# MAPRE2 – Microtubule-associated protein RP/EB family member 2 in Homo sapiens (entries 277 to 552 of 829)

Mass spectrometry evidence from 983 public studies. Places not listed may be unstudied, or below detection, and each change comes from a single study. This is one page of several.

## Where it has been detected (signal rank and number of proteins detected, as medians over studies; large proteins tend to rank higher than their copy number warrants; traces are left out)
UT-7 cells	rank 2200 of 5900 (1 study)
skin	rank 1900 of 4200 (4 studies, 1200 to 2400)
CD4+ CAR-T cells	rank 2100 of 5100 (1 study)
MRC-5 cells	rank 2000 of 4700 (2 studies)
HFFF-TERT fibroblasts (Homo sapiens with Human betaherpesvirus 5)	rank 2500 of 7000 (2 studies, 2300 to 2600)
Ewing sarcoma xenograft tumors (Homo sapiens with Mus musculus)	rank 2200 of 5600 (1 study)
A549-ACE2 cells (Homo sapiens with Severe acute respiratory syndrome-related coronavirus)	rank 2200 of 5700 (1 study)
HPNE cells	rank 2100 of 4900 (1 study)
LS180 cells	rank 3100 of 11000 (1 study)
cardiac fibroblasts	rank 1900 of 3900 (1 study)
hepatic stellate cells	rank 2400 of 6400 (1 study)
Huh7 xenograft tumor (Homo sapiens with Mus musculus)	rank 2000 of 4400 (1 study)
low-density neutrophils	rank 1700 of 3100 (1 study)
femoral artery	rank 1800 of 3600 (1 study)
pleura	rank 2200 of 5500 (1 study)
OCI-Ly1 cells	rank 2700 of 7900 (1 study)
breast tumor	rank 2500 of 6700 (1 study)
T-REx-293 cells	rank 2600 of 7100 (2 studies, 1900 to 3300)
BJ-5ta cells	rank 2500 of 6400 (1 study)
WI-38 cells	rank 1500 of 2500 (1 study)
OCI-AML3 cells	rank 2000 of 4300 (3 studies, 1900 to 3600)
A1847 cells	rank 2000 of 4400 (1 study)
THP-1 cells	rank 2300 of 5500 (10 studies, middle half 2000 to 2800)
bone marrow mesenchymal stem cells	rank 2000 of 4400 (2 studies, 1100 to 2900)
A549-ACE2 cells (Homo sapiens with Severe acute respiratory syndrome coronavirus 2)	rank 2300 of 5700 (3 studies, 1200 to 2300)
cholangiocytes	rank 2700 of 7500 (1 study)
T47D cells	rank 2300 of 5800 (2 studies, 1900 to 2800)
myocardium	rank 1600 of 2800 (1 study)
H9 embryonic stem cells	rank 2100 of 4600 (1 study)
blood	rank 1800 of 3400 (1 study)
visceral adipose tissue	rank 1500 of 2500 (1 study)
choroid plexus organoids	rank 2500 of 6300 (1 study)
testis	rank 2300 of 5700 (1 study)
A549 cells	rank 2500 of 6700 (22 studies, middle half 2000 to 2900)
PLB-985 cells	rank 2400 of 5900 (1 study)
hESC-derived organoids	rank 2600 of 7200 (1 study)
kidney organoids	rank 1800 of 3500 (1 study)
NB4 cells	rank 2200 of 4900 (2 studies, 1300 to 3000)
Huh7 cells	rank 2700 of 7500 (8 studies, middle half 2400 to 3800)
hepatocyte spheroids	rank 1800 of 3200 (3 studies, 1300 to 1900)
DLD-1 cells	rank 3000 of 8900 (3 studies, 2300 to 3500)
glioblastoma stem cells	rank 1800 of 3400 (1 study)
kidney cortex	rank 2500 of 6200 (1 study)
HepAD38 cells	rank 2100 of 4400 (1 study)
neutrophils	rank 1700 of 2900 (3 studies, 700 to 2200)
mesenchymal stem cells	rank 2700 of 7500 (1 study)
SNU-387 cells	rank 2500 of 6300 (2 studies, 2100 to 2900)
cytotrophoblast progenitor cells	rank 1700 of 2900 (1 study)
pancreatic stellate cells	rank 1600 of 2600 (2 studies, 600 to 2600)
HUVEC-CS cells	rank 2400 of 5900 (1 study)
HEK293 Flp-In cells	rank 2900 of 8400 (1 study)
Calu-3 cells	rank 2700 of 7400 (2 studies, 1800 to 3700)
SCC61 cells	rank 1800 of 3300 (1 study)
temporal artery	rank 2100 of 4200 (1 study)
KG-1 cells	rank 2500 of 6000 (1 study)
pelvis	rank 2400 of 5400 (1 study)
osteoblasts	rank 2700 of 7100 (1 study)
teratoma	rank 1900 of 3400 (1 study)
medulloblastoma	rank 2800 of 7700 (2 studies, 2000 to 3700)
monocyte-derived macrophages	rank 2300 of 5000 (6 studies, 1200 to 3000)
CD4+ T cells	rank 2900 of 7700 (3 studies, 1600 to 4100)
colon	rank 2200 of 4400 (6 studies, 1300 to 3300)
OE19 cells	rank 1900 of 3200 (1 study)
T24 cells	rank 2900 of 7700 (2 studies, 2300 to 3500)
iPSC-derived macrophages	rank 2200 of 4500 (4 studies, 1600 to 3400)
adipose tissue mast cells	rank 1800 of 3000 (1 study)
bronchial epithelial cells (Homo sapiens with Severe acute respiratory syndrome-related coronavirus)	rank 2400 of 5400 (1 study)
A549 cells (Homo sapiens with Severe acute respiratory syndrome coronavirus 2)	rank 2200 of 4500 (3 studies, 2200 to 2400)
TEX cells	rank 2700 of 6800 (1 study)
GSC456 glioblastoma stem cells	rank 2700 of 7000 (1 study)
A549 cells (Homo sapiens with Simian adenovirus Y25 with Severe acute respiratory syndrome coronavirus 2)	rank 2600 of 6400 (1 study)
H460 cells	rank 2700 of 6500 (1 study)
HepaRG cells	rank 1600 of 2400 (1 study)
MCF-7 cells	rank 2700 of 6900 (5 studies, 2200 to 5200)
THP-1 cells (Homo sapiens with Semliki Forest virus)	rank 2300 of 4900 (1 study)
aortic valve	rank 2000 of 3800 (1 study)
monocytes (Homo sapiens with Zika virus)	rank 1800 of 2800 (1 study)
VL-17A cells	rank 2600 of 6100 (1 study)
ileum	rank 2000 of 3500 (1 study)
H4 cells	rank 2400 of 5100 (1 study)
BxPC-3 cells	rank 1900 of 3400 (2 studies)
bronchial epithelial cells (Homo sapiens with Severe acute respiratory syndrome coronavirus 2)	rank 2400 of 5400 (1 study)
MOLM-13 cells	rank 2500 of 5800 (3 studies, 1600 to 3100)
circulating osteoprogenitor cells	rank 1800 of 2900 (1 study)
tumor	rank 2600 of 6200 (1 study)
uterine fluid	rank 1600 of 2400 (1 study)
MM.1S cells	rank 2600 of 5900 (7 studies, 1900 to 3500)
SaOS-2 cells	rank 2500 of 5400 (2 studies, 1700 to 3200)
RKO cells	rank 2800 of 7100 (4 studies, 890 to 3700)
neural stem cell spheroids	rank 1700 of 2600 (1 study)
THP-1 macrophages	rank 2300 of 4800 (6 studies, 1300 to 3600)
MDA-MB-231 cells	rank 2500 of 5700 (17 studies, middle half 1800 to 3000)
glioma stem cells	rank 3100 of 8500 (2 studies, 2000 to 4200)
KM12 cells	rank 2200 of 4300 (1 study)
PANC-1 cells	rank 2900 of 7500 (4 studies, 2600 to 4000)
iPS cells	rank 2100 of 3800 (4 studies, 2000 to 2300)
BE(2)-C cells	rank 2500 of 5400 (2 studies, 1900 to 3100)
kidney	rank 1900 of 3000 (1 study)
BEAS-2B cells	rank 2400 of 5100 (2 studies, 1500 to 3400)
WM-266-4 cells	rank 1700 of 2500 (1 study)
AML cells	rank 2600 of 5700 (3 studies, 1800 to 2700)
U251 cells	rank 2800 of 6600 (2 studies, 1900 to 3700)
neural stem cells	rank 3200 of 8400 (2 studies, 2700 to 3600)
1BR3-hTERT cells	rank 3000 of 7400 (1 study)
A673 cells	rank 2700 of 5900 (2 studies, 1800 to 3500)
HAP1 cells	rank 2900 of 7100 (10 studies, middle half 2300 to 3200)
giant cell tumor of bone cells	rank 2900 of 7000 (1 study)
AC16 cells (Homo sapiens with Severe acute respiratory syndrome coronavirus 2)	rank 2300 of 4400 (1 study)
right atrial appendage	rank 2200 of 3900 (1 study)
dermal fibroblasts	rank 2600 of 5700 (5 studies, 1000 to 3500)
QBI-293 cells	rank 2900 of 7000 (1 study)
EBC-1 cells	rank 2900 of 7100 (1 study)
SUM159PT cells	rank 2600 of 5500 (5 studies, 940 to 3400)
synovial fibroblasts	rank 2700 of 6000 (1 study)
Mono-Mac-6 cells	rank 2700 of 6000 (1 study)
A549 cells (Homo sapiens with Influenza A virus)	rank 3000 of 7100 (4 studies, 1700 to 3400)
H1792 cells	rank 1900 of 2900 (1 study)
T-ALL cells	rank 3100 of 7500 (1 study)
BT-474 cells	rank 2800 of 6100 (3 studies, 2500 to 4900)
Huh7 cells (Homo sapiens with SARS coronavirus)	rank 2800 of 6500 (1 study)
HMEC-1 cells	rank 2000 of 3300 (1 study)
LGG275 astrocytoma cells	rank 2600 of 5300 (1 study)
NCI-H292 cells	rank 2700 of 6000 (1 study)
CD8+ CAR-T cells	rank 2800 of 6400 (1 study)
internal thoracic artery endothelial cells	rank 1900 of 3000 (1 study)
OCI-AML2 cells	rank 2600 of 5200 (2 studies, 2400 to 2700)
granulosa cells	rank 2600 of 5200 (2 studies, 2400 to 2800)
thyroid gland	rank 2200 of 4000 (1 study)
iPSC-derived astrocytes	rank 3000 of 6900 (3 studies, 1000 to 3000)
hepatocytes	rank 2600 of 5100 (3 studies, 2500 to 2800)
SIG-M5 cells	rank 2700 of 5800 (1 study)
WaGa cells (Homo sapiens with Merkel cell polyomavirus)	rank 2300 of 4200 (1 study)
HFFF-TERT fibroblasts (Homo sapiens with human cytomegalovirus)	rank 2700 of 5800 (1 study)
colorectal tumor	rank 2300 of 4000 (3 studies, 1900 to 2700)
LPS141 cells	rank 2900 of 6600 (1 study)
colon mucosa	rank 2200 of 3700 (4 studies, 1800 to 2700)
iPSC-derived endothelial cells	rank 3000 of 6700 (1 study)
acute myeloid leukemia cells	rank 2400 of 4300 (1 study)
Kasumi-1 cells	rank 2400 of 4500 (3 studies, 1600 to 3100)
activated CD4+ T cells	rank 2100 of 3400 (1 study)
tonsil	rank 2600 of 5000 (1 study)
vertebra bone marrow	rank 2700 of 5400 (1 study)
SCaBER cells	rank 2700 of 5400 (1 study)
brainstem organoids	rank 2000 of 3000 (1 study)
HFF-1 cells	rank 3100 of 7200 (2 studies, 2800 to 3500)
PeTa cells	rank 2200 of 3700 (1 study)
liver metastasis	rank 3100 of 7000 (1 study)
SKOV3-IP1 cells	rank 2900 of 6300 (1 study)
pelvis bone marrow	rank 2700 of 5500 (1 study)
induced regulatory T cells	rank 2200 of 3500 (1 study)
cancer-associated fibroblasts	rank 3100 of 6700 (2 studies, 2600 to 3500)
SK-OV-3 cells	rank 2500 of 4400 (2 studies, 2200 to 2700)
MV4-11 cells	rank 2900 of 6000 (5 studies, 1300 to 3800)
LUHMES cells	rank 2600 of 4700 (2 studies, 2000 to 3200)
OVCAR-8 cells	rank 3000 of 6300 (2 studies, 2100 to 3900)
fibroblasts	rank 3200 of 7300 (3 studies, 2700 to 3800)
jejunal mucosa	rank 3000 of 6400 (1 study)
143B cells	rank 2500 of 4500 (1 study)
monocyte-derived mature dendritic cells (Homo sapiens with Human alphaherpesvirus 1)	rank 2300 of 3900 (1 study)
olfactory mucosa	rank 2200 of 3300 (1 study)
colon cancer cells	rank 3000 of 6100 (1 study)
LS174T cells	rank 2600 of 4700 (2 studies, 2200 to 3000)
fibroblasts (Homo sapiens with Human betaherpesvirus 5)	rank 3200 of 6900 (1 study)
liver	rank 2700 of 4900 (13 studies, middle half 2400 to 2900)
HK-2 cells (Homo sapiens with Severe acute respiratory syndrome coronavirus 2)	rank 2500 of 4300 (1 study)
pancreatic stroma	rank 2800 of 5300 (1 study)
fibroblasts (Homo sapiens with Murine respirovirus)	rank 3300 of 7300 (1 study)
blood neutrophils	rank 2500 of 4200 (4 studies, 2300 to 2700)
lung tumor	rank 3100 of 6600 (3 studies, 2700 to 3700)
A-498 cells	rank 3300 of 7400 (1 study)
AC16 cells	rank 3100 of 6500 (2 studies, 2400 to 3800)
stem cell-derived cardiomyocyte aggregates	rank 2400 of 4000 (1 study)
intestinal organoid monolayers (Homo sapiens with microbial community)	rank 3100 of 6300 (1 study)
bronchial epithelial cells	rank 2900 of 5500 (1 study)
A375 cells	rank 3000 of 6000 (10 studies, middle half 2600 to 3400)
NLF cells	rank 2300 of 3600 (1 study)
OV81.2 cells	rank 3300 of 7200 (1 study)
retinal pigment epithelium	rank 3300 of 7100 (1 study)
U2OS cells	rank 3200 of 6700 (11 studies, middle half 2400 to 3900)
iPSC-derived podocytes	rank 2300 of 3400 (1 study)
SW620 cells	rank 3300 of 6800 (3 studies, 3100 to 3800)
thoracic aorta	rank 3300 of 6800 (1 study)
kidney tubulointerstitium	rank 3300 of 6800 (1 study)
NT2-D1 cells	rank 2800 of 4800 (1 study)
SK-MEL-239 cells	rank 2700 of 4700 (1 study)
22Rv1 cells	rank 3100 of 5900 (4 studies, 850 to 3800)
LM3 cells	rank 2900 of 5300 (1 study)
LP-1 cells	rank 3600 of 8100 (1 study)
RPE1 cells	rank 2900 of 5100 (2 studies, 2300 to 3500)
cancer cell lines	rank 3300 of 6900 (2 studies, 2700 to 4000)
KG-1a cells	rank 3100 of 6000 (1 study)
A549-hACE2 cells	rank 3300 of 6700 (1 study)
gastric cancer cell lines	rank 3500 of 7500 (1 study)
osteosarcoma cells	rank 3400 of 7100 (1 study)
T2 cells	rank 2800 of 4700 (1 study)
hTERT RPE-1 cells	rank 3600 of 7800 (2 studies, 3200 to 3900)
MKL-1 cells (Homo sapiens with Merkel cell polyomavirus)	rank 2500 of 3900 (1 study)
skin fibroblasts	rank 2700 of 4500 (3 studies, 2600 to 2800)
A549-hACE2 cells (Homo sapiens with Severe acute respiratory syndrome coronavirus 2)	rank 3300 of 6700 (1 study)
brain organoids (Homo sapiens with Oropouche virus)	rank 3000 of 5200 (1 study)
U-87 MG cells	rank 3600 of 7900 (2 studies, 2400 to 4900)
HCT116 cells	rank 3300 of 6300 (21 studies, middle half 2500 to 3800)
LNCaP AI cells	rank 3400 of 6700 (1 study)
DKFZ-BT66 cells	rank 3100 of 5700 (1 study)
QH cells	rank 2400 of 3500 (1 study)
medulloblastoma tumor	rank 3800 of 8300 (1 study)
RPMI-8226 cells	rank 3300 of 6200 (2 studies, 1800 to 4700)
dental pulp stem cells	rank 2700 of 4400 (1 study)
jejunal enterocytes	rank 3300 of 6200 (1 study)
LS1034 cells	rank 3700 of 7900 (1 study)
skull bone marrow	rank 2800 of 4300 (1 study)
Flp-In T-REx 293 cells	rank 3800 of 8300 (1 study)
iPSC-derived myoblasts	rank 3200 of 5700 (1 study)
pluripotent stem cells	rank 3200 of 5600 (1 study)
EA.hy926 cells	rank 3800 of 7900 (2 studies, 3200 to 4300)
exocrine pancreas parenchyma	rank 3200 of 5900 (1 study)
exocrine pancreas	rank 3200 of 5800 (2 studies, 2700 to 3800)
SW480 cells	rank 3800 of 7900 (5 studies, 2600 to 4400)
SK-N-BE(2) cells (Homo sapiens with Human alphaherpesvirus 3)	rank 3200 of 5600 (1 study)
Burkitt lymphoma tumor	rank 3000 of 4900 (1 study)
THP-1 macrophages (Homo sapiens with Vaccinia virus)	rank 3700 of 7200 (1 study)
OKF6/TERT1 cells	rank 2800 of 4100 (1 study)
SW1463 cells	rank 4000 of 8600 (1 study)
SNU-C5 cells (Homo sapiens with Escherichia coli)	rank 4100 of 9100 (1 study)
patient-derived glioblastoma cells	rank 2800 of 4100 (1 study)
HT-29 cells	rank 4000 of 8300 (4 studies, 3700 to 4300)
monocyte-derived mature dendritic cells	rank 2700 of 3900 (1 study)
MUTZ-3 cells	rank 2800 of 4200 (1 study)
Ishikawa cells	rank 3200 of 5400 (2 studies, 2700 to 3700)
HLE-B3 cells	rank 3000 of 4600 (1 study)
NCI-H2030 cells	rank 3600 of 6500 (2 studies, 2700 to 4400)
Ewing sarcoma cells	rank 3800 of 7300 (1 study)
MM6 cells	rank 3400 of 5900 (1 study)
OPM-2 cells	rank 4000 of 8100 (1 study)
lung microvascular endothelial cells	rank 3000 of 4600 (1 study)
prostate cancer cells	rank 4100 of 8400 (2 studies, 3900 to 4200)
D283 Med cells	rank 4400 of 9600 (1 study)
SNU-C5 cells	rank 4000 of 8000 (1 study)
BT40 cells	rank 3100 of 4600 (1 study)
bile duct	rank 3100 of 4600 (1 study)
1321N1 cells	rank 4700 of 11000 (1 study)
HFF-1 cells (Homo sapiens with Human betaherpesvirus 5)	rank 3200 of 5100 (1 study)
SK-N-BE(2) cells	rank 3700 of 6600 (2 studies, 3400 to 3900)
SD-1 cells	rank 3400 of 5700 (1 study)
OCI-AML5 cells	rank 3500 of 5900 (1 study)
NCI-H929 cells	rank 4200 of 8500 (1 study)
EOL-1 cells	rank 3500 of 5900 (1 study)
AsPC-1 cells	rank 3700 of 6700 (1 study)
iPSC-derived cardiomyocyte differentiation culture	rank 3000 of 4400 (1 study)
mesangial cells	rank 3800 of 6800 (1 study)
ovarian clear cell carcinoma cells	rank 3600 of 6100 (1 study)
head and neck squamous cell carcinoma tumor	rank 4500 of 9200 (1 study)
low-grade serous ovarian carcinoma cell lines	rank 3500 of 5500 (1 study)
OECM-1 cells	rank 3900 of 6700 (1 study)
Caco-2 cells (Homo sapiens with Severe acute respiratory syndrome coronavirus 2)	rank 3800 of 6100 (2 studies, 2900 to 4600)
A431 cells	rank 4300 of 7900 (1 study)
MCF10A cells	rank 4100 of 7400 (3 studies, 3500 to 5000)
ovarian tumor	rank 4100 of 7300 (3 studies, 2900 to 5400)
pericytes	rank 3900 of 6500 (1 study)
HCT-15 cells	rank 3700 of 5900 (2 studies)
HPAF-II cells	rank 3400 of 4900 (1 study)
bone marrow mesenchymal stromal cells	rank 3700 of 5800 (1 study)
PSN1 cells	rank 4600 of 8900 (1 study)
primary hepatocytes	rank 3600 of 5400 (2 studies, 3400 to 3800)
H1299 cells	rank 4200 of 7300 (3 studies, 2500 to 4700)
aortic smooth muscle cells	rank 3600 of 5300 (1 study)
pericytes (Homo sapiens with Severe acute respiratory syndrome coronavirus 2)	rank 4000 of 6500 (1 study)
pericytes (Homo sapiens with Human immunodeficiency virus 1 with Severe acute respiratory syndrome coronavirus 2)	rank 4000 of 6500 (1 study)
induced hepatocytes	rank 3800 of 5900 (1 study)
BLM cells	rank 4400 of 7700 (1 study)
tumor pericytes	rank 3700 of 5600 (1 study)
SK-MEL-147 cells	rank 4500 of 8000 (1 study)
A549 cells (Homo sapiens with Human adenovirus C serotype 5)	rank 3800 of 5600 (1 study)
A2780 cells	rank 4400 of 7600 (2 studies, 4200 to 4500)
cultured breast cell line	rank 4200 of 6900 (1 study)
cultured cancer cells	rank 4600 of 8300 (1 study)